Sus scrofa Cullin 3 (CUL3)

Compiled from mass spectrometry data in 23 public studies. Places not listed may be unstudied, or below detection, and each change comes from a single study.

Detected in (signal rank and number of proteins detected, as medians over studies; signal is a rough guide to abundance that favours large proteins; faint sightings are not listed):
- oocytes | rank 350 of 1700 (1 study)
- pituitary gland | rank 810 of 6400 (1 study)
- sperm | rank 430 of 1500 (2 studies, 220 to 640)
- caudate nucleus | rank 960 of 5100 (1 study)
- anterior pituitary cells | rank 1100 of 6400 (1 study)
- cerebral cortex | rank 1000 of 4600 (1 study)
- sperm | rank 640 of 1700 (1 study)
- lung | rank 1800 of 6100 (1 study)
- pancreatic ductal organoids | rank 2200 of 8300 (1 study)
- endometrium | rank 1700 of 5100 (1 study)
- artery | rank 1100 of 2100 (1 study)
- lung | rank 1700 of 4600 (1 study)
- skeletal muscle | rank 1400 of 3000 (1 study)
- pancreas | rank 2200 of 6500 (2 studies, 2000 to 2400)
- granulosa cells | rank 1700 of 3100 (1 study)
- left atrium | rank 2300 of 5200 (1 study)
- lung lower lobe | rank 1800 of 3200 (1 study)
- breast | rank 1500 of 2200 (1 study)
- kidney | rank 1900 of 3300 (1 study)
- left ventricle | rank 2300 of 5000 (1 study)
- ileum | rank 1900 of 3300 (1 study)
- peripheral blood mononuclear cells | rank 1800 of 2800 (1 study)
- lung upper lobe | rank 1900 of 2900 (1 study)
- right atrium | rank 2500 of 5200 (1 study)
- longissimus dorsi muscle | rank 2500 of 5100 (1 study)
- right ventricle | rank 2500 of 5000 (1 study)
- liver | rank 2900 of 5600 (1 study)
- duodenum | rank 2300 of 3500 (1 study)

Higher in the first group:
- 6 months vs 0 months old, large-body Lijiang pigs [longissimus dorsi muscle of large-body Lijiang pigs]: 1.8x (n=3)
- 6 months vs 0 months old, small-body Lijiang pigs [longissimus dorsi muscle of small-body Lijiang pigs]: 1.8x (n=3)